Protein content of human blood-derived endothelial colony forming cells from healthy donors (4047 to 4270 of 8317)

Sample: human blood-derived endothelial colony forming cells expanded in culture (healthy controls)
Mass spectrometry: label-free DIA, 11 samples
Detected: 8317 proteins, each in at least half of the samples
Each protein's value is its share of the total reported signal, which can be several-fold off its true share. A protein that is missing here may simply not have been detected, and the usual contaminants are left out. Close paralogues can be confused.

| symbol | protein | abundance (ppm) | found in |
| --- | --- | --- | --- |
| VPS26C | Vacuolar protein sorting-associated protein 26C | 23 | 11/11 |
| DHX29 | ATP-dependent RNA helicase DHX29 | 23 | 11/11 |
| NIFK | MKI67 FHA domain-interacting nucleolar phosphoprotein | 23 | 11/11 |
| IBA57 | Iron-sulfur cluster assembly factor IBA57, mitochondrial | 23 | 11/11 |
| MSI2 | RNA-binding protein Musashi homolog 2 | 23 | 11/11 |
| VPS8 | Vacuolar protein sorting-associated protein 8 homolog | 23 | 11/11 |
| STX3 | Syntaxin-3 | 23 | 11/11 |
| PGGT1B | Geranylgeranyl transferase type-1 subunit beta | 23 | 11/11 |
| TTC9C | Tetratricopeptide repeat protein 9C | 23 | 11/11 |
| KLHL4 | Kelch-like protein 4 | 23 | 11/11 |
| PHKA1 | Phosphorylase b kinase regulatory subunit alpha, skeletal muscle isoform | 23 | 11/11 |
| ZC3H7A | Zinc finger CCCH domain-containing protein 7A | 23 | 11/11 |
| ARL15 | ADP-ribosylation factor-like protein 15 | 23 | 11/11 |
| PLCB1 | 1-phosphatidylinositol 4,5-bisphosphate phosphodiesterase beta-1 | 23 | 11/11 |
| BRCC3 | Lys-63-specific deubiquitinase BRCC36 | 23 | 11/11 |
| TBC1D2B | TBC1 domain family member 2B | 23 | 11/11 |
| SRGAP1 | SLIT-ROBO Rho GTPase-activating protein 1 | 23 | 11/11 |
| MICALL1 | MICAL-like protein 1 | 23 | 11/11 |
| COLGALT2 | Procollagen galactosyltransferase 2 | 23 | 9/11 |
| PPM1B | Protein phosphatase 1B | 23 | 11/11 |
| UBA7 | Ubiquitin-like modifier-activating enzyme 7 | 23 | 11/11 |
| CCDC86 | Coiled-coil domain-containing protein 86 | 23 | 11/11 |
| NSUN4 | 5-cytosine rRNA methyltransferase NSUN4 | 23 | 11/11 |
| NFYB | Nuclear transcription factor Y subunit beta | 23 | 11/11 |
| C1D | Nuclear nucleic acid-binding protein C1D | 23 | 11/11 |
| SVIP | Small VCP/p97-interacting protein | 23 | 11/11 |
| MYLK | Myosin light chain kinase, smooth muscle | 23 | 11/11 |
| MXRA7 | Matrix-remodeling-associated protein 7 | 23 | 11/11 |
| TUBGCP3 | Gamma-tubulin complex component 3 | 23 | 11/11 |
| CDKN2AIP | CDKN2A-interacting protein | 23 | 11/11 |
| UPF2 | Regulator of nonsense transcripts 2 | 23 | 11/11 |
| POLR1G | DNA-directed RNA polymerase I subunit RPA34 | 23 | 11/11 |
| GOLPH3L | Golgi phosphoprotein 3-like | 23 | 11/11 |
| GOLGA4 | Golgin subfamily A member 4 | 23 | 11/11 |
| CCL14 | C-C motif chemokine 14 | 23 | 11/11 |
| ATF7IP | Activating transcription factor 7-interacting protein 1 | 23 | 11/11 |
| TMEM70 | Transmembrane protein 70, mitochondrial | 23 | 11/11 |
| AK6 | Adenylate kinase isoenzyme 6 | 23 | 11/11 |
| IMP4 | U3 small nucleolar ribonucleoprotein protein IMP4 | 23 | 11/11 |
| CAMK1 | Calcium/calmodulin-dependent protein kinase type 1 | 23 | 11/11 |
| CRNKL1 | Crooked neck-like protein 1 | 23 | 11/11 |
| ERCC5 | DNA excision repair protein ERCC-5 | 23 | 11/11 |
| GNL2 | Nucleolar GTP-binding protein 2 | 23 | 11/11 |
| FBXL20 | F-box/LRR-repeat protein 20 | 23 | 11/11 |
| TCP11L1 | T-complex protein 11-like protein 1 | 23 | 11/11 |
| FNTB | Protein farnesyltransferase subunit beta | 23 | 11/11 |
| SPRYD4 | SPRY domain-containing protein 4 | 23 | 11/11 |
| KAT5 | Histone acetyltransferase KAT5 | 23 | 11/11 |
| TMEM179B | Transmembrane protein 179B | 23 | 11/11 |
| NKIRAS2 | NF-kappa-B inhibitor-interacting Ras-like protein 2 | 23 | 11/11 |
| CDC27 | Cell division cycle protein 27 homolog | 23 | 11/11 |
| CYFIP2 | Cytoplasmic FMR1-interacting protein 2 | 23 | 11/11 |
| TSC2 | Tuberin | 23 | 11/11 |
| RBM34 | RNA-binding protein 34 | 23 | 11/11 |
| GIMAP2 | GTPase IMAP family member 2 | 23 | 11/11 |
| ARMC8 | Armadillo repeat-containing protein 8 | 23 | 11/11 |
| AKAP8 | A-kinase anchor protein 8 | 23 | 11/11 |
| CARD8 | Caspase recruitment domain-containing protein 8 | 23 | 11/11 |
| TCF4 | Transcription factor 4 | 23 | 11/11 |
| PACS2 | Phosphofurin acidic cluster sorting protein 2 | 23 | 11/11 |
| GTF2H2C | General transcription factor IIH subunit 2-like protein | 23 | 11/11 |
| RIDA | 2-iminobutanoate/2-iminopropanoate deaminase | 23 | 11/11 |
| REEP3 | Receptor expression-enhancing protein 3 | 23 | 11/11 |
| FCF1 | rRNA-processing protein FCF1 homolog | 23 | 11/11 |
| LIG1 | DNA ligase 1 | 23 | 11/11 |
| DCUN1D3 | DCN1-like protein 3 | 22 | 11/11 |
| GRK5 | G protein-coupled receptor kinase 5 | 22 | 11/11 |
| PRKCH | Protein kinase C eta type | 22 | 11/11 |
| REPS1 | RalBP1-associated Eps domain-containing protein 1 | 22 | 11/11 |
| HBS1L | HBS1-like protein | 22 | 11/11 |
| RTN4IP1 | NAD(P)H oxidoreductase RTN4IP1, mitochondrial | 22 | 11/11 |
| MICU1 | Calcium uptake protein 1, mitochondrial | 22 | 11/11 |
| LIX1L | LIX1-like protein | 22 | 11/11 |
| RASA3 | Ras GTPase-activating protein 3 | 22 | 11/11 |
| WDR6 | tRNA (34-2'-O)-methyltransferase regulator WDR6 | 22 | 11/11 |
| VPS37B | Vacuolar protein sorting-associated protein 37B | 22 | 11/11 |
| ATP6V1F | V-type proton ATPase subunit F | 22 | 11/11 |
| RTL8C/RTL8A | Retrotransposon Gag-like protein 8C | 22 | 11/11 |
| RAB4B | Ras-related protein Rab-4B | 22 | 11/11 |
| PPIP5K2 | Inositol hexakisphosphate and diphosphoinositol-pentakisphosphate kinase 2 | 22 | 11/11 |
| BNIP2 | BCL2/adenovirus E1B 19 kDa protein-interacting protein 2 | 22 | 11/11 |
| DIDO1 | Death-inducer obliterator 1 | 22 | 11/11 |
| RNF20 | E3 ubiquitin-protein ligase BRE1A | 22 | 11/11 |
| ERGIC3 | Endoplasmic reticulum-Golgi intermediate compartment protein 3 | 22 | 11/11 |
| FAM120B | Constitutive coactivator of peroxisome proliferator-activated receptor gamma | 22 | 11/11 |
| PPP6R2 | Serine/threonine-protein phosphatase 6 regulatory subunit 2 | 22 | 11/11 |
| COG4 | Conserved oligomeric Golgi complex subunit 4 | 22 | 11/11 |
| HSPBP1 | Hsp70-binding protein 1 | 22 | 11/11 |
| CRYZL1 | Quinone oxidoreductase-like protein 1 | 22 | 11/11 |
| CXADR | Coxsackievirus and adenovirus receptor | 22 | 11/11 |
| IPO11 | Importin-11 | 22 | 11/11 |
| MFGE8 | Lactadherin | 22 | 11/11 |
| KLC4 | Kinesin light chain 4 | 22 | 11/11 |
| ARHGEF17 | Rho guanine nucleotide exchange factor 17 | 22 | 11/11 |
| GGPS1 | Geranylgeranyl pyrophosphate synthase | 22 | 11/11 |
| STRN3 | Striatin-3 | 22 | 11/11 |
| LIMK2 | LIM domain kinase 2 | 22 | 11/11 |
| ST3GAL1 | CMP-N-acetylneuraminate-beta-galactosamide-alpha-2,3-sialyltransferase 1 | 22 | 11/11 |
| SS18 | Protein SSXT | 22 | 11/11 |
| POLR2H | DNA-directed RNA polymerases I, II, and III subunit RPABC3 | 22 | 11/11 |
| MTMR9 | Myotubularin-related protein 9 | 22 | 11/11 |
| ACSS1 | Acetyl-coenzyme A synthetase 2-like, mitochondrial | 22 | 11/11 |
| BTAF1 | TATA-binding protein-associated factor 172 | 22 | 11/11 |
| MEA1 | Male-enhanced antigen 1 | 22 | 11/11 |
| ZCCHC3 | Zinc finger CCHC domain-containing protein 3 | 22 | 11/11 |
| ZNF579 | Zinc finger protein 579 | 22 | 11/11 |
| ATP6AP2 | Renin receptor | 22 | 11/11 |
| SPAST | Spastin | 22 | 11/11 |
| PIGG | GPI ethanolamine phosphate transferase 2, catalytic subunit | 22 | 11/11 |
| DHX16 | Pre-mRNA-splicing factor ATP-dependent RNA helicase DHX16 | 22 | 11/11 |
| MAP3K11 | Mitogen-activated protein kinase kinase kinase 11 | 22 | 11/11 |
| TRIM3 | Tripartite motif-containing protein 3 | 22 | 11/11 |
| CWC15 | Spliceosome-associated protein CWC15 homolog | 22 | 11/11 |
| VCPIP1 | Deubiquitinating protein VCPIP1 | 22 | 11/11 |
| CFAP298 | Cilia- and flagella-associated protein 298 | 22 | 11/11 |
| TOR4A | Torsin-4A | 22 | 11/11 |
| DENND4C | DENN domain-containing protein 4C | 22 | 11/11 |
| MRPL20 | Large ribosomal subunit protein bL20m | 22 | 11/11 |
| TAF7 | Transcription initiation factor TFIID subunit 7 | 22 | 11/11 |
| GNL3L | Guanine nucleotide-binding protein-like 3-like protein | 22 | 11/11 |
| CTR9 | RNA polymerase-associated protein CTR9 homolog | 22 | 11/11 |
| MAP4K5 | Mitogen-activated protein kinase kinase kinase kinase 5 | 22 | 11/11 |
| TLE5 | TLE family member 5 | 22 | 11/11 |
| GNG5 | Guanine nucleotide-binding protein G(I)/G(S)/G(O) subunit gamma-5 | 22 | 11/11 |
| RBFOX3/RBFOX2 | RNA binding protein fox-1 homolog 3 | 22 | 11/11 |
| SMAP2 | Stromal membrane-associated protein 2 | 22 | 11/11 |
| PIP4K2B | Phosphatidylinositol 5-phosphate 4-kinase type-2 beta | 22 | 11/11 |
| WDR26 | WD repeat-containing protein 26 | 22 | 11/11 |
| TPK1 | Thiamine pyrophosphokinase 1 | 22 | 11/11 |
| CANT1 | Soluble calcium-activated nucleotidase 1 | 22 | 11/11 |
| ASAP1 | Arf-GAP with SH3 domain, ANK repeat and PH domain-containing protein 1 | 22 | 11/11 |
| PSME4 | Proteasome activator complex subunit 4 | 22 | 11/11 |
| INTS11 | Integrator complex subunit 11 | 22 | 11/11 |
| KLHDC8B | Kelch domain-containing protein 8B | 22 | 11/11 |
| PEX5 | Peroxisomal targeting signal 1 receptor | 22 | 11/11 |
| LRP10 | Low-density lipoprotein receptor-related protein 10 | 22 | 11/11 |
| SHFL | Shiftless antiviral inhibitor of ribosomal frameshifting protein | 22 | 11/11 |
| GABARAPL1 | Gamma-aminobutyric acid receptor-associated protein-like 1 | 22 | 11/11 |
| RBBP5 | Retinoblastoma-binding protein 5 | 22 | 11/11 |
| RALGAPA2 | Ral GTPase-activating protein subunit alpha-2 | 22 | 11/11 |
| ALG2 | Alpha-1,3/1,6-mannosyltransferase ALG2 | 22 | 11/11 |
| KIAA1671 | Uncharacterized protein KIAA1671 | 22 | 11/11 |
| MAGED1 | Melanoma-associated antigen D1 | 22 | 11/11 |
| HTT | Huntingtin | 22 | 11/11 |
| MAPRE3 | Microtubule-associated protein RP/EB family member 3 | 22 | 11/11 |
| RAPGEF1 | Rap guanine nucleotide exchange factor 1 | 22 | 11/11 |
| GTF3C4 | General transcription factor 3C polypeptide 4 | 22 | 11/11 |
| GSTM2 | Glutathione S-transferase Mu 2 | 22 | 11/11 |
| HTATSF1 | 17S U2 SnRNP complex component HTATSF1 | 22 | 11/11 |
| SDHC | Succinate dehydrogenase cytochrome b560 subunit, mitochondrial | 22 | 11/11 |
| UTP20 | Small subunit processome component 20 homolog | 22 | 11/11 |
| NOSIP | Nitric oxide synthase-interacting protein | 22 | 11/11 |
| TRIM26 | Tripartite motif-containing protein 26 | 22 | 11/11 |
| ATP2B1 | Plasma membrane calcium-transporting ATPase 1 | 22 | 11/11 |
| STK38 | Serine/threonine-protein kinase 38 | 22 | 11/11 |
| RGS19 | Regulator of G-protein signaling 19 | 22 | 11/11 |
| GID8 | Glucose-induced degradation protein 8 homolog | 22 | 11/11 |
| F2R | Proteinase-activated receptor 1 | 22 | 11/11 |
| HGH1 | Protein HGH1 homolog | 22 | 11/11 |
| RPRD2 | Regulation of nuclear pre-mRNA domain-containing protein 2 | 22 | 11/11 |
| RBM12B | RNA-binding protein 12B | 22 | 11/11 |
| ZFYVE19 | Abscission/NoCut checkpoint regulator | 22 | 11/11 |
| UBE3A | Ubiquitin-protein ligase E3A | 22 | 11/11 |
| BMP2K | BMP-2-inducible protein kinase | 22 | 11/11 |
| ATG16L1 | Autophagy-related protein 16-1 | 22 | 11/11 |
| OS9 | Protein OS-9 | 22 | 11/11 |
| ADNP | Activity-dependent neuroprotector homeobox protein | 22 | 11/11 |
| AGO3 | Protein argonaute-3 | 22 | 11/11 |
| SMARCA4 | SWI/SNF-related matrix-associated actin-dependent regulator of chromatin subfamily A member 4 | 22 | 11/11 |
| ARFGEF2 | Brefeldin A-inhibited guanine nucleotide-exchange protein 2 | 22 | 11/11 |
| POLR1F | DNA-directed RNA polymerase I subunit RPA43 | 21 | 11/11 |
| GBA2 | Non-lysosomal glucosylceramidase | 21 | 11/11 |
| KHDRBS3 | KH domain-containing, RNA-binding, signal transduction-associated protein 3 | 21 | 10/11 |
| DPY19L3 | Protein C-mannosyl-transferase DPY19L3 | 21 | 11/11 |
| TRIP4 | Activating signal cointegrator 1 | 21 | 11/11 |
| HPDL | 4-hydroxyphenylpyruvate dioxygenase-like protein | 21 | 11/11 |
| PPAN | Suppressor of SWI4 1 homolog | 21 | 11/11 |
| EHHADH | Peroxisomal bifunctional enzyme | 21 | 11/11 |
| GATC | Glutamyl-tRNA(Gln) amidotransferase subunit C, mitochondrial | 21 | 11/11 |
| ZCCHC8 | Zinc finger CCHC domain-containing protein 8 | 21 | 11/11 |
| SELENOT | Thioredoxin reductase-like selenoprotein T | 21 | 11/11 |
| OSBPL3 | Oxysterol-binding protein-related protein 3 | 21 | 11/11 |
| MLLT1 | Protein ENL | 21 | 11/11 |
| CMIP | C-Maf-inducing protein | 21 | 11/11 |
| SCAF11 | Protein SCAF11 | 21 | 11/11 |
| SEL1L3 | Protein sel-1 homolog 3 | 21 | 11/11 |
| GOLGA1 | Golgin subfamily A member 1 | 21 | 11/11 |
| SPG21 | Maspardin | 21 | 11/11 |
| ENO3 | Beta-enolase | 21 | 11/11 |
| PPWD1 | Peptidylprolyl isomerase domain and WD repeat-containing protein 1 | 21 | 11/11 |
| ASF1A | Histone chaperone ASF1A | 21 | 11/11 |
| DCUN1D1 | DCN1-like protein 1 | 21 | 11/11 |
| TARS2 | Threonine--tRNA ligase, mitochondrial | 21 | 11/11 |
| BET1 | BET1 homolog | 21 | 11/11 |
| EDEM3 | ER degradation-enhancing alpha-mannosidase-like protein 3 | 21 | 11/11 |
| MINK1 | Misshapen-like kinase 1 | 21 | 11/11 |
| NAGPA | N-acetylglucosamine-1-phosphodiester alpha-N-acetylglucosaminidase | 21 | 11/11 |
| KIF1C | Kinesin-like protein KIF1C | 21 | 11/11 |
| MAOB | Amine oxidase [flavin-containing] B | 21 | 9/11 |
| PRXL2B | Prostamide/prostaglandin F synthase | 21 | 11/11 |
| POLE3 | DNA polymerase epsilon subunit 3 | 21 | 11/11 |
| MRPL2 | Large ribosomal subunit protein uL2m | 21 | 11/11 |
| STK38L | Serine/threonine-protein kinase 38-like | 21 | 11/11 |
| COL6A1 | Collagen alpha-1(VI) chain | 21 | 11/11 |
| ABL1 | Tyrosine-protein kinase ABL1 | 21 | 11/11 |
| SMYD5 | Protein-lysine N-trimethyltransferase SMYD5 | 21 | 11/11 |
| ERF | ETS domain-containing transcription factor ERF | 21 | 11/11 |
| AP1G2 | AP-1 complex subunit gamma-like 2 | 21 | 11/11 |
| GLE1 | mRNA export factor GLE1 | 21 | 11/11 |
| CHPF2 | Chondroitin sulfate glucuronyltransferase | 21 | 11/11 |
| MECP2 | Methyl-CpG-binding protein 2 | 21 | 11/11 |
| MRPL51 | Large ribosomal subunit protein mL51 | 21 | 11/11 |
| KDM5C | Lysine-specific demethylase 5C | 21 | 11/11 |
| ATPAF2 | ATP synthase mitochondrial F1 complex assembly factor 2 | 21 | 11/11 |
| TBRG4 | FAST kinase domain-containing protein 4 | 21 | 11/11 |
| PPP1R9B | Neurabin-2 | 21 | 11/11 |
| OTUD7B | OTU domain-containing protein 7B | 21 | 11/11 |
| TMF1 | TATA element modulatory factor | 21 | 11/11 |
| NOP9 | Nucleolar protein 9 | 21 | 11/11 |
| LIG3 | DNA ligase 3 | 21 | 11/11 |
| PTGIS | Prostacyclin synthase | 21 | 10/11 |
| ATP2C1 | Calcium-transporting ATPase type 2C member 1 | 21 | 11/11 |
| MEST | Mesoderm-specific transcript homolog protein | 21 | 10/11 |
| NFATC2IP | NFATC2-interacting protein | 21 | 11/11 |